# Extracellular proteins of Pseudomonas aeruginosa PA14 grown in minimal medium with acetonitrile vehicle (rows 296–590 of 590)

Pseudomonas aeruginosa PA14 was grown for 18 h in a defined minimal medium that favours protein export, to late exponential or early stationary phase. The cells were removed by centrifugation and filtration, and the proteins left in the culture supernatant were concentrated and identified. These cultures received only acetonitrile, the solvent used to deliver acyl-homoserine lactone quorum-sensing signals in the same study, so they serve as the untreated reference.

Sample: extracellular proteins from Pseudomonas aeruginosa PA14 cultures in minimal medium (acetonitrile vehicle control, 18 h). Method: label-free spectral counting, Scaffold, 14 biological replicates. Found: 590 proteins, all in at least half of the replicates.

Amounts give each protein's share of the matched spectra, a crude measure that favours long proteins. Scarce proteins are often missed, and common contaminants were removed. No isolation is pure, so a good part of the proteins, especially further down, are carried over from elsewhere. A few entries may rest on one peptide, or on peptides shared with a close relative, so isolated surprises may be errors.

• PA4872, Oxaloacetate decarboxylase [Q9HUU1] — 770 ppm, detected in 12 of 14
• rnk, Nucleoside diphosphate kinase regulator [Q9HTS6] — 760 ppm, detected in 11 of 14
• carA, Carbamoyl phosphate synthase small chain [P38098] — 760 ppm, detected in 12 of 14
• nadE, NH(3)-dependent NAD(+) synthetase [Q9HUP3] — 750 ppm, detected in 13 of 14
• rplI, Large ribosomal subunit protein bL9 [Q9HUN2] — 740 ppm, detected in 9 of 14
• PA0039, DUF1161 domain-containing protein [Q9I793] — 740 ppm, detected in 13 of 14
• PA1166, DLH domain-containing protein [Q9I4H1] — 740 ppm, detected in 10 of 14
• PA1746, Macro domain-containing protein [Q9I2Z1] — 740 ppm, detected in 12 of 14
• PA3031, Lipoprotein YgdI/YgdR-like SH3-like domain-containing protein [G3XCW5] — 740 ppm, detected in 12 of 14
• rpmC, Large ribosomal subunit protein uL29 [Q9HWE3] — 730 ppm, detected in 9 of 14
• osmE, SmpA_OmlA domain-containing protein [Q9HUT7] — 730 ppm
• serS, Serine--tRNA ligase [Q9I0M6] — 730 ppm
• fabA, 3-hydroxydecanoyl-[acyl-carrier-protein] dehydratase [O33877] — 720 ppm, detected in 12 of 14
• oprD, Porin D [P32722] — 720 ppm, detected in 13 of 14
• PA4611, DUF465 domain-containing protein [Q9HVH9] — 710 ppm
• PA3040, DUF883 domain-containing protein [Q9HZG8] — 710 ppm, detected in 12 of 14
• rpoB, DNA-directed RNA polymerase subunit beta [Q51561] — 710 ppm, detected in 9 of 14
• metY, Homocysteine synthase [Q9HUE4] — 700 ppm, detected in 11 of 14
• ppgL, Periplasmic gluconolactonase, PpgL [Q9HWH7] — 690 ppm
• tli3, Type VI lipase immunity protein Tli3 [Q9I6M8] — 680 ppm, detected in 12 of 14
• rplV, Large ribosomal subunit protein uL22 [Q9HWE0] — 680 ppm, detected in 11 of 14
• rpsT, Small ribosomal subunit protein bS20 [Q9HVM1] — 680 ppm, detected in 12 of 14
• folD, Bifunctional protein FolD [Q9I2U6] — 680 ppm, detected in 12 of 14
• hcp1, Protein hcp1 [Q9I747] — 670 ppm, detected in 11 of 14
• sthA, Soluble pyridine nucleotide transhydrogenase [P57112] — 670 ppm, detected in 11 of 14
• rpe, Ribulose-phosphate 3-epimerase [Q9I5T1] — 660 ppm, detected in 13 of 14
• PA0462, Retropepsin-like aspartic endopeptidase domain-containing protein [Q9I656] — 660 ppm, detected in 11 of 14
• thrC, Threonine synthase [P29363] — 660 ppm
• ccoO2, Cytochrome c domain-containing protein [Q9I3G1] — 660 ppm, detected in 10 of 14
• rplQ, Large ribosomal subunit protein bL17 [O52761] — 650 ppm, detected in 10 of 14
• rplX, Large ribosomal subunit protein uL24 [Q9HWE6] — 650 ppm, detected in 9 of 14
• algC, Phosphomannomutase/phosphoglucomutase [P26276] — 650 ppm, detected in 10 of 14
• PA4423, Penicillin-binding protein activator [Q9HVZ2] — 650 ppm, detected in 11 of 14
• PA0460, DUF2780 domain-containing protein [Q9I658] — 650 ppm, detected in 12 of 14
• fdx, 2Fe-2S ferredoxin [Q51383] — 650 ppm
• PA3274, Secreted protein [Q9HYW7] — 640 ppm
• pyoS5, CHANNEL_COLICIN domain-containing protein [Q9I4Y4] — 640 ppm, detected in 11 of 14
• trxB1, Thioredoxin reductase [Q9I0M2] — 630 ppm, detected in 11 of 14
• PA1969, Peptidase inhibitor I78 family protein [Q9I2D5] — 630 ppm, detected in 11 of 14
• algF, Alginate biosynthesis protein AlgF [Q06062] — 620 ppm, detected in 9 of 14
• PA4907, Probable short-chain dehydrogenase [Q9HUQ6] — 620 ppm, detected in 12 of 14
• bamE, Outer membrane protein assembly factor BamE [O68562] — 610 ppm, detected in 12 of 14
• PA5491, Cytochrome c domain-containing protein [Q9HT82] — 610 ppm
• PA1645, DUF5086 domain-containing protein [Q9I380] — 600 ppm, detected in 10 of 14
• PA4738, UPF0337 protein PA4738 [Q9HV61] — 600 ppm, detected in 11 of 14
• PA4717, Neutral zinc metallopeptidase [Q9HV81] — 600 ppm, detected in 11 of 14
• PA3866, Pyocin protein [Q9HXE0] — 600 ppm, detected in 11 of 14
• PA3081, DUF1329 domain-containing protein [Q9HZC7] — 600 ppm, detected in 11 of 14
• PA3053, AB hydrolase-1 domain-containing protein [Q9HZF5] — 590 ppm, detected in 11 of 14
• PA1604, PBPb domain-containing protein [Q9I3B7] — 580 ppm, detected in 11 of 14
• proA, Gamma-glutamyl phosphate reductase [Q9HX20] — 580 ppm, detected in 11 of 14
• PA2667, MvaT DNA-binding domain-containing protein [Q9I0H1] — 580 ppm, detected in 12 of 14
• PA0667, LysM domain-containing protein [Q9I5Q4] — 570 ppm, detected in 9 of 14
• PA4924, LysM domain-containing protein [Q9HUP0] — 570 ppm, detected in 11 of 14
• ccoO1, Cytochrome c domain-containing protein [Q9I3G4] — 570 ppm, detected in 11 of 14
• opr86, Outer membrane protein assembly factor BamA [Q9HXY4] — 570 ppm, detected in 10 of 14
• ppnP, Pyrimidine/purine nucleoside phosphorylase [Q9I3E3] — 560 ppm
• rplC, Large ribosomal subunit protein uL3 [Q9HWD5] — 560 ppm, detected in 9 of 14
• PA5159, Multidrug resistance protein [Q9HU25] — 560 ppm, detected in 11 of 14
• gpmI, 2,3-bisphosphoglycerate-independent phosphoglycerate mutase [Q9HU53] — 550 ppm, detected in 11 of 14
• arcB, Ornithine carbamoyltransferase, catabolic [P08308] — 550 ppm, detected in 10 of 14
• cspA, Major cold shock protein CspA [P95459] — 550 ppm, detected in 13 of 14
• PA2854, YkuD domain-containing protein [Q9HZZ0] — 550 ppm, detected in 12 of 14
• PA5134, PDZ domain-containing protein [Q9HU50] — 550 ppm, detected in 12 of 14
• PA3414, Secreted protein [Q9HYJ1] — 550 ppm, detected in 12 of 14
• ilvH, Acetolactate synthase [Q9HVA1] — 550 ppm, detected in 12 of 14
• aguA, Agmatine deiminase [Q9I6J9] — 550 ppm, detected in 10 of 14
• rplU, Large ribosomal subunit protein bL21 [Q9HVL6] — 530 ppm, detected in 11 of 14
• rplO, Large ribosomal subunit protein uL15 [Q9HWF4] — 530 ppm, detected in 10 of 14
• pchP, Phosphorylcholine phosphatase [Q9HTR2] — 530 ppm, detected in 11 of 14
• PA4395, Cyclic di-GMP-binding protein PA4395 [Q9HW11] — 530 ppm, detected in 9 of 14
• PA0329, UPF0339 protein PA0329 [Q9I6G2] — 520 ppm, detected in 11 of 14
• PA4429, Probable cytochrome c1 [Q9HVY6] — 520 ppm, detected in 12 of 14
• PA1464, CheW-like domain-containing protein [G3XD72] — 520 ppm, detected in 13 of 14
• PA2592, Putrescine/agmatine-binding protein [Q9I0P5] — 520 ppm, detected in 10 of 14
• rplK, Large ribosomal subunit protein uL11 [Q9HWC5] — 510 ppm, detected in 9 of 14
• atpG, ATP synthase gamma chain [Q9HT19] — 500 ppm, detected in 10 of 14
• PA5122, DUF4124 domain-containing protein [Q9HU62] — 500 ppm, detected in 10 of 14
• sltB1, SLT_2 domain-containing protein [Q9HX24] — 500 ppm, detected in 12 of 14
• PA5137, PBPb domain-containing protein [Q9HU47] — 500 ppm, detected in 10 of 14
• rpsN, Small ribosomal subunit protein uS14 [Q9HWE8] — 500 ppm, detected in 12 of 14
• PA0833, OmpA-like domain-containing protein [Q9I5A7] — 500 ppm, detected in 9 of 14
• rplP, Large ribosomal subunit protein uL16 [Q9HWE2] — 490 ppm, detected in 12 of 14
• PA4497, Tripeptide-binding protein [Q9HVS4] — 490 ppm, detected in 12 of 14
• pmbA, PmbA protein [Q9HVU9] — 490 ppm, detected in 10 of 14
• xcpT, Type II secretion system core protein G [Q00514] — 480 ppm, detected in 10 of 14
• PA5285, Transcriptional regulator SutA RNAP-binding domain-containing protein [Q9HTR9] — 480 ppm, detected in 13 of 14
• rpsK, Small ribosomal subunit protein uS11 [Q9HWF8] — 480 ppm, detected in 11 of 14
• PA0618, Baseplate_J domain-containing protein [G3XCX5] — 480 ppm, detected in 12 of 14
• lptD, LPS-assembly protein LptD [Q9I5U2] — 480 ppm, detected in 9 of 14
• PA5146, AsmA domain-containing protein [Q9HU38] — 470 ppm, detected in 12 of 14
• rpsL, Small ribosomal subunit protein uS12 [Q9HWD0] — 460 ppm, detected in 9 of 14
• PA0794, Aconitate hydratase [Q9I5E4] — 450 ppm, detected in 11 of 14
• PA1139, SCP domain-containing protein [Q9I4J6] — 450 ppm, detected in 8 of 14
• rplF, Large ribosomal subunit protein uL6 [Q9HWF0] — 450 ppm, detected in 9 of 14
• PA4676, Carbonic anhydrase [Q9HVB9] — 440 ppm, detected in 11 of 14
• accB, Biotin carboxyl carrier protein of acetyl-CoA carboxylase [P37799] — 440 ppm, detected in 10 of 14
• PA0295, Probable periplasmic polyamine binding protein [Q9I6J6] — 440 ppm, detected in 11 of 14
• pheS, Phenylalanine--tRNA ligase alpha subunit [Q9I0A3] — 440 ppm, detected in 11 of 14
• rpmF, Large ribosomal subunit protein bL32 [Q9HZN4] — 440 ppm, detected in 10 of 14
• flgG, Flagellar basal-body rod protein FlgG [Q9I4P7] — 440 ppm, detected in 7 of 14
• oprE, Anaerobically-induced outer membrane porin OprE [G3XDA5] — 440 ppm, detected in 10 of 14
• PA2765, Dyp-type peroxidase C-terminal domain-containing protein [Q9I078] — 430 ppm, detected in 10 of 14
• PA3925, Probable acyl-CoA thiolase [G3XD40] — 420 ppm, detected in 9 of 14
• PA0633, Phage tail protein [G3XD38] — 420 ppm, detected in 11 of 14
• PA4632, Peptidase_M48 domain-containing protein [Q9HVF9] — 420 ppm
• nirM, Cytochrome c-551 [P00099] — 420 ppm, detected in 12 of 14
• PA5422, Putative glucose-6-phosphate 1-epimerase [Q9HTE2] — 420 ppm, detected in 9 of 14
• PA3674, Lipoprotein [Q9HXW6] — 420 ppm, detected in 10 of 14
• mucB, Sigma factor AlgU regulatory protein MucB [P38108] — 420 ppm, detected in 11 of 14
• PA4963, ABC_trans_aux domain-containing protein [Q9HUK2] — 420 ppm, detected in 10 of 14
• PA0630, Uncharacterized protein [G3XD06] — 410 ppm, detected in 12 of 14
• PA0400, Probable cystathionine gamma-lyase [Q9I6A0] — 410 ppm, detected in 10 of 14
• PA1053, Rick_17kDa_Anti domain-containing protein [Q9I4S1] — 410 ppm, detected in 9 of 14
• PA0808, Activator of Hsp90 ATPase homologue 1/2-like C-terminal domain-containing protein [Q9I5D0] — 410 ppm, detected in 9 of 14
• serA, 2-oxoglutarate reductase [Q9I6H5] — 400 ppm, detected in 12 of 14
• gcvT2, Glycine cleavage system T protein [Q9I140] — 400 ppm, detected in 11 of 14
• PA1324, Carboxypeptidase regulatory-like domain-containing protein [Q9I420] — 390 ppm, detected in 10 of 14
• PA1288, Probable outer membrane protein [Q9I456] — 390 ppm, detected in 10 of 14
• dut, Deoxyuridine 5'-triphosphate nucleotidohydrolase [Q9HTN3] — 390 ppm, detected in 10 of 14
• mtnC, Enolase-phosphatase E1 [Q9I340] — 370 ppm, detected in 10 of 14
• bcp, Thioredoxin peroxidase [Q9I4W5] — 370 ppm, detected in 11 of 14
• PA4463, Ribosome hibernation promoting factor [Q9HVV5] — 370 ppm, detected in 8 of 14
• PA1114, LprI domain-containing protein [Q9I4M1] — 360 ppm, detected in 11 of 14
• nuh, IU_nuc_hydro domain-containing protein [Q9I6Y9] — 360 ppm, detected in 10 of 14
• fumC1, Fumarate hydratase class II 1 [Q9I587] — 360 ppm, detected in 11 of 14
• PA0625, Phage tail tape measure protein [G3XD83] — 360 ppm, detected in 8 of 14
• tpiA, Triosephosphate isomerase [Q9HV51] — 360 ppm, detected in 10 of 14
• PA3369, Secreted protein [Q9HYN2] — 360 ppm, detected in 10 of 14
• PA1810, SBP_bac_5 domain-containing protein [Q9I2T4] — 350 ppm, detected in 10 of 14
• rpsI, Small ribosomal subunit protein uS9 [Q9HVY3] — 350 ppm, detected in 11 of 14
• PA4035, FecR domain-containing protein [Q9HWZ2] — 350 ppm, detected in 9 of 14
• flgE, Flagellar hook protein FlgE [Q9I4P9] — 350 ppm, detected in 9 of 14
• rpsH, Small ribosomal subunit protein uS8 [Q9HWE9] — 340 ppm, detected in 8 of 14
• phaF, Polyhydroxyalkanoate synthesis protein PhaF [Q9HUC3] — 340 ppm, detected in 10 of 14
• PA3628, S-formylglutathione hydrolase [Q9HY02] — 340 ppm, detected in 9 of 14
• amiB, N-acetylmuramoyl-L-alanine amidase [Q9HUL7] — 330 ppm, detected in 8 of 14
• rplN, Large ribosomal subunit protein uL14 [Q9HWE5] — 330 ppm, detected in 8 of 14
• PA0060, DUF1161 domain-containing protein [Q9I772] — 330 ppm, detected in 8 of 14
• eddB, LTD domain-containing protein [Q9HXA4] — 320 ppm, detected in 8 of 14
• rpmG, Large ribosomal subunit protein bL33 [Q9HTN9] — 320 ppm, detected in 9 of 14
• rplD, Large ribosomal subunit protein uL4 [Q9HWD6] — 320 ppm, detected in 9 of 14
• pbpC, Probable peptidoglycan D,D-transpeptidase PbpC [Q9I1K1] — 320 ppm, detected in 7 of 14
• PA5514, Transpeptidase domain-containing protein [G3XCV9] — 320 ppm, detected in 8 of 14
• PA3731, PspA/IM30 family protein [Q9HXR1] — 320 ppm, detected in 8 of 14
• ccoP1, Cbb3-type cytochrome c oxidase subunit [Q9I3G5] — 320 ppm, detected in 11 of 14
• flgJ, Peptidoglycan hydrolase FlgJ [Q9I4P4] — 320 ppm, detected in 10 of 14
• lppL, Lipopeptide [P17323] — 320 ppm, detected in 13 of 14
• pdxJ, Pyridoxine 5'-phosphate synthase [Q9I5G5] — 310 ppm, detected in 10 of 14
• tyrS2, Tyrosine--tRNA ligase 2 [Q9I5Q3] — 310 ppm, detected in 8 of 14
• cpoB, Cell division coordinator CpoB [G3XDB2] — 310 ppm, detected in 8 of 14
• fdxA, Ferredoxin 1 [Q9HY07] — 310 ppm, detected in 10 of 14
• PA4533, FAD/FMN-containing dehydrogenase [Q9HVP4] — 310 ppm, detected in 8 of 14
• dksA, RNA polymerase-binding transcription factor DksA [G3XD14] — 300 ppm, detected in 11 of 14
• PA3801, TPR_21 domain-containing protein [Q9HXJ6] — 300 ppm, detected in 8 of 14
• ppk2, GDP-polyphosphate phosphotransferase [Q9I6Z1] — 300 ppm, detected in 7 of 14
• PA2953, Electron transfer flavoprotein-ubiquinone oxidoreductase [Q9HZP5] — 300 ppm, detected in 8 of 14
• PA2464, Secreted protein [Q9I118] — 300 ppm, detected in 9 of 14
• gshB, Glutathione synthetase [Q9I697] — 300 ppm, detected in 10 of 14
• ackA, Acetate kinase [Q9I5A4] — 300 ppm, detected in 9 of 14
• PA5494, DUF2782 domain-containing protein [Q9HT79] — 300 ppm, detected in 10 of 14
• mliC, Membrane-bound lysozyme inhibitor of C-type lysozyme [Q9I574] — 290 ppm, detected in 9 of 14
• PA3992, Lytic murein transglycosylase [Q9HX28] — 290 ppm, detected in 8 of 14
• PA3533, Glutaredoxin [Q9HY77] — 290 ppm, detected in 10 of 14
• PA3413, YebG family protein [Q9HYJ2] — 290 ppm, detected in 8 of 14
• PA0624, Phage tail assembly protein [G3XCX2] — 290 ppm, detected in 9 of 14
• dcd, dCTP deaminase [Q9HYC9] — 290 ppm, detected in 9 of 14
• hupA, DNA-binding protein HU-alpha [Q9HTL0] — 290 ppm, detected in 8 of 14
• ilvE, Branched-chain-amino-acid aminotransferase [O86428] — 290 ppm, detected in 8 of 14
• flgD, Basal-body rod modification protein FlgD [Q9I4Q0] — 290 ppm, detected in 10 of 14
• rlpA, Endolytic peptidoglycan transglycosylase RlpA [Q9X6V6] — 290 ppm, detected in 10 of 14
• PA5245, Glyoxalase [Q9HTU9] — 280 ppm, detected in 9 of 14
• pta, Phosphate acetyltransferase [Q9I5A5] — 280 ppm, detected in 9 of 14
• dsbC, Thiol:disulfide interchange protein [G3XD17] — 280 ppm, detected in 9 of 14
• PA3286, Beta-ketodecanoyl-[acyl-carrier-protein] synthase [Q9HYV7] — 280 ppm, detected in 9 of 14
• PA3940, Probable DNA binding protein [Q9HX76] — 280 ppm, detected in 9 of 14
• rpsO, Small ribosomal subunit protein uS15 [Q9HV58] — 280 ppm, detected in 10 of 14
• PA0981, Uncharacterized protein [Q9I4Y8] — 280 ppm, detected in 8 of 14
• PA1304, Probable oligopeptidase [Q9I440] — 270 ppm, detected in 8 of 14
• fba, Fructose-bisphosphate aldolase [Q9I5Y1] — 270 ppm, detected in 9 of 14
• ilvA1, L-threonine dehydratase [Q9I6G0] — 270 ppm, detected in 9 of 14
• rpiA, Ribose-5-phosphate isomerase A [Q9I6G1] — 270 ppm, detected in 9 of 14
• PA2109, DUF4142 domain-containing protein [Q9I206] — 270 ppm, detected in 9 of 14
• PA0128, Protein YjdM [Q9I704] — 270 ppm, detected in 11 of 14
• rpmB, Large ribosomal subunit protein bL28 [Q9HTN8] — 270 ppm, detected in 9 of 14
• rpmD, Large ribosomal subunit protein uL30 [Q9HWF3] — 270 ppm, detected in 9 of 14
• ssb, Single-stranded DNA-binding protein [P40947] — 260 ppm, detected in 10 of 14
• pilF, Type IV pilus assembly protein PilF [Q9HXJ2] — 260 ppm, detected in 7 of 14
• PA3647, Skp-like protein [Q9HXY5] — 260 ppm, detected in 9 of 14
• PA4842, DUF2333 family protein [Q9HUW8] — 260 ppm, detected in 8 of 14
• gyrA, DNA gyrase subunit A [P48372] — 260 ppm, detected in 9 of 14
• PA0629, Glycoside hydrolase family 19 protein [G3XD75] — 260 ppm, detected in 9 of 14
• rplW, Large ribosomal subunit protein uL23 [Q9HWD7] — 250 ppm, detected in 7 of 14
• purH, Bifunctional purine biosynthesis protein PurH [Q9HUV9] — 250 ppm, detected in 9 of 14
• nuoF, NADH-quinone oxidoreductase subunit F [Q9I0J7] — 250 ppm, detected in 8 of 14
• ppiD, Peptidylprolyl isomerase [Q9I2T8] — 250 ppm, detected in 9 of 14
• pyrE, Orotate phosphoribosyltransferase [P50587] — 250 ppm, detected in 8 of 14
• ptrB, DksA C4-type domain-containing protein [G3XDA6] — 240 ppm, detected in 10 of 14
• PA0506, Probable acyl-CoA dehydrogenase [Q9I612] — 240 ppm, detected in 9 of 14
• nuoG, NADH-quinone oxidoreductase subunit G [Q9I0J6] — 240 ppm, detected in 8 of 14
• PA1624, Uncharacterized protein PA1624 [Q9I398] — 240 ppm, detected in 7 of 14
• pilQ, Fimbrial assembly protein PilQ [P34750] — 230 ppm, detected in 10 of 14
• PA5103, OpuAC domain-containing protein [Q9HU80] — 230 ppm, detected in 8 of 14
• panB2, 3-methyl-2-oxobutanoate hydroxymethyltransferase 2 [Q9HV70] — 230 ppm, detected in 8 of 14
• PA4884, DUF5666 domain-containing protein [Q9HUS9] — 230 ppm, detected in 7 of 14
• trpS, Tryptophan--tRNA ligase [Q9HVX6] — 230 ppm, detected in 9 of 14
• PA2599, PBPb domain-containing protein [Q9I0N8] — 230 ppm, detected in 7 of 14
• PA5472, Amino acid abc transporter substrate-binding paat family protein [Q9HT98] — 230 ppm, detected in 7 of 14
• infA, Translation initiation factor IF-1 [P65116] — 230 ppm, detected in 9 of 14
• atoB, Acetyl-CoA acetyltransferase [Q9I2A8] — 230 ppm, detected in 8 of 14
• PA0616, Phage_base_V domain-containing protein [G3XCT9] — 230 ppm, detected in 8 of 14
• trpD, Anthranilate phosphoribosyltransferase [P20574] — 230 ppm, detected in 9 of 14
• PA2800, VacJ family lipoprotein [Q9I043] — 220 ppm, detected in 8 of 14
• fimV, Motility hub protein FimV [Q9HZA6] — 220 ppm, detected in 8 of 14
• PA3567, Zinc-type alcohol dehydrogenase-like protein [Q9HY50] — 220 ppm, detected in 9 of 14
• PA2309, ABC transporter substrate-binding protein [Q9I1G6] — 220 ppm, detected in 8 of 14
• PA0902, Beta_elim_lyase domain-containing protein [G3XD13] — 210 ppm, detected in 9 of 14
• PA1639, DUF4893 domain-containing protein [Q9I386] — 210 ppm, detected in 9 of 14
• pilP, Type IV pilus inner membrane component PilP [G3XCX7] — 210 ppm, detected in 9 of 14
• mexB, Multidrug resistance protein MexB [P52002] — 210 ppm, detected in 9 of 14
• rpsU, Small ribosomal subunit protein bS21 [Q9I5V8] — 210 ppm, detected in 8 of 14
• rpoD, RNA polymerase sigma factor RpoD [P26480] — 200 ppm, detected in 8 of 14
• PA2328, ABC transporter substrate-binding protein [Q9I1F0] — 200 ppm, detected in 8 of 14
• dsbA, Thiol:disulfide interchange protein DsbA [P0C2B2] — 200 ppm, detected in 7 of 14
• PA5232, Biotin_lipoyl_2 domain-containing protein [Q9HTV8] — 200 ppm, detected in 8 of 14
• hemL, Glutamate-1-semialdehyde 2,1-aminomutase [P48247] — 200 ppm, detected in 8 of 14
• phuR, Heme/hemoglobin uptake outer membrane receptor PhuR [Q9HV88] — 200 ppm, detected in 8 of 14
• pmpR, Transcriptional regulatory protein PmpR [Q51423] — 200 ppm, detected in 8 of 14
• ftsH, ATP-dependent zinc metalloprotease FtsH [Q9HV48] — 200 ppm, detected in 8 of 14
• PA5233, Flagellar protein FliL [Q9HTV7] — 200 ppm, detected in 9 of 14
• mexA, Multidrug resistance protein MexA [P52477] — 200 ppm, detected in 7 of 14
• PA0057, Lactamase_B domain-containing protein [Q9I775] — 190 ppm, detected in 8 of 14
• pntAA, Putative NAD(P) transhydrogenase, subunit alpha part 1 [Q14T74] — 190 ppm, detected in 7 of 14
• glmU, Bifunctional protein GlmU [Q9HT22] — 190 ppm, detected in 8 of 14
• PA3779, TRAP transporter substrate-binding protein DctP [Q9HXL6] — 190 ppm, detected in 8 of 14
• rpsJ, Small ribosomal subunit protein uS10 [Q9HWD4] — 190 ppm, detected in 8 of 14
• yidC, Membrane protein insertase YidC [Q9HT06] — 190 ppm, detected in 8 of 14
• hisZ, ATP phosphoribosyltransferase regulatory subunit [Q9HUM5] — 190 ppm, detected in 8 of 14
• PA4027, PBPb domain-containing protein [Q9HX00] — 190 ppm, detected in 8 of 14
• xenB, Oxidored_FMN domain-containing protein [Q9HW45] — 190 ppm, detected in 8 of 14
• rsfS, Ribosomal silencing factor RsfS [Q9HX22] — 190 ppm, detected in 9 of 14
• gltX, Glutamate--tRNA ligase [Q9XCL6] — 190 ppm, detected in 8 of 14
• PA1784, Alginate_lyase2 domain-containing protein [Q9I2V8] — 190 ppm, detected in 7 of 14
• gatC, Glutamyl-tRNA(Gln) amidotransferase subunit C [Q9HVT9] — 180 ppm, detected in 9 of 14
• thiC, Phosphomethylpyrimidine synthase [Q9HUJ2] — 180 ppm, detected in 7 of 14
• thrS, Threonine--tRNA ligase [Q9I099] — 180 ppm, detected in 9 of 14
• PA2980, UPF0434 protein PA2980 [Q9HZM4] — 180 ppm, detected in 9 of 14
• PA4373, DUF1513 domain-containing protein [Q9HW29] — 180 ppm, detected in 8 of 14
• PA5133, Peptidase_M23 domain-containing protein [Q9HU51] — 180 ppm, detected in 8 of 14
• PA4491, DUF2138 domain-containing protein [Q9HVT0] — 180 ppm, detected in 7 of 14
• rpsA, Small ribosomal subunit protein bS1 [Q9HZ71] — 180 ppm, detected in 7 of 14
• speD, S-adenosylmethionine decarboxylase proenzyme [Q9I5R7] — 170 ppm, detected in 8 of 14
• fahA, Fumarylacetoacetase [Q9I2A2] — 170 ppm, detected in 8 of 14
• thrH, Phosphoserine phosphatase ThrH [Q9I2Y2] — 170 ppm, detected in 8 of 14
• pdxH, Pyridoxine/pyridoxamine 5'-phosphate oxidase [Q9I4S5] — 160 ppm, detected in 7 of 14
• PA4667, TPR repeat-containing protein PA4667 [P42810] — 160 ppm, detected in 7 of 14
• PA5461, DUF2388 domain-containing protein [Q9HTA9] — 160 ppm, detected in 8 of 14
• PA2900, OmpA-like domain-containing protein [Q9HZU7] — 160 ppm, detected in 7 of 14
• rpsP, Small ribosomal subunit protein bS16 [Q9HXP9] — 160 ppm, detected in 8 of 14
• cntO, Metal-pseudopaline receptor CntO [Q9HUX3] — 160 ppm, detected in 7 of 14
• trpC, Indole-3-glycerol phosphate synthase [P20577] — 160 ppm, detected in 7 of 14
• aer, Methyl-accepting chemotaxis protein Aer [Q9I3F6] — 160 ppm, detected in 7 of 14
• cc4, Cytochrome c4 [P00106] — 160 ppm, detected in 8 of 14
• PA0959, HIT domain-containing protein [Q9I500] — 160 ppm, detected in 8 of 14
• PA3922, Uncharacterized protein PA3922 [Q9HX91] — 160 ppm, detected in 7 of 14
• PA0269, CMD domain-containing protein [Q9I6M1] — 160 ppm, detected in 8 of 14
• PA4616, Probable c4-dicarboxylate-binding protein [Q9HVH5] — 150 ppm, detected in 7 of 14
• PA3664, ArsC family reductase [Q9HXX5] — 150 ppm, detected in 8 of 14
• yfiB, Outer-membrane lipoprotein YfiB [Q9I4L6] — 150 ppm, detected in 7 of 14
• PA3808, Uncharacterized protein PA3808 [Q51384] — 150 ppm, detected in 7 of 14
• PA4718, SecDF P1 head subdomain domain-containing protein [Q9HV80] — 150 ppm, detected in 8 of 14
• PA4336, DJ-1_PfpI domain-containing protein [Q9HW65] — 150 ppm, detected in 7 of 14
• ubiE, Ubiquinone/menaquinone biosynthesis C-methyltransferase UbiE [Q9HUC0] — 150 ppm, detected in 8 of 14
• yajC, Sec translocon accessory complex subunit YajC [Q9HXI0] — 140 ppm, detected in 7 of 14
• ptsN, Nitrogen regulatory protein [Q9HVV4] — 130 ppm, detected in 7 of 14
• algP, Transcriptional regulatory protein AlgP [P15276] — 130 ppm, detected in 7 of 14
• zipA, Cell division protein ZipA [Q9I3I5] — 130 ppm, detected in 7 of 14
• lptE, LPS-assembly lipoprotein LptE [Q9HX32] — 130 ppm, detected in 7 of 14
• codA, Amidohydro_3 domain-containing protein [Q9I680] — 130 ppm, detected in 7 of 14
• hisA, 1-(5-phosphoribosyl)-5-[(5-phosphoribosylamino)methylideneamino] imidazole-4-carboxamide isomerase [Q9HU43] — 120 ppm, detected in 7 of 14
• PA4782, Uncharacterized protein [Q9HV26] — 120 ppm, detected in 7 of 14
• PA0144, Nucleoside 2-deoxyribosyltransferase [Q9I6Y8] — 120 ppm, detected in 7 of 14
• proC, Pyrroline-5-carboxylate reductase [P22008] — 120 ppm, detected in 7 of 14
• PA4697, DUF4124 domain-containing protein [Q9HV99] — 120 ppm, detected in 7 of 14
• psd, Phosphatidylserine decarboxylase proenzyme [Q9HUK8] — 120 ppm, detected in 7 of 14
• pctC, Methyl-accepting chemotaxis protein PctC [Q9HW93] — 120 ppm, detected in 7 of 14
• PA2913, Fe/B12 periplasmic-binding domain-containing protein [Q9HZT4] — 120 ppm, detected in 7 of 14
• PA3889, Glycine-betaine-binding protein [Q9HXC4] — 120 ppm, detected in 7 of 14
• PA4657, Renalase [Q9HVD5] — 120 ppm, detected in 7 of 14
• gpsA, Glycerol-3-phosphate dehydrogenase [NAD(P)+] [Q9I3A8] — 110 ppm, detected in 7 of 14
• PA3038, Probable porin [Q9HZH0] — 110 ppm, detected in 7 of 14
• PA3675, DUF4197 domain-containing protein [Q9HXW5] — 110 ppm, detected in 7 of 14
• ilvI, Acetolactate synthase [Q9HVA0] — 110 ppm, detected in 7 of 14
• secY, Protein translocase subunit SecY [Q9HWF5] — 110 ppm, detected in 7 of 14
• PA1048, OmpA-like domain-containing protein [Q9I4S6] — 110 ppm, detected in 7 of 14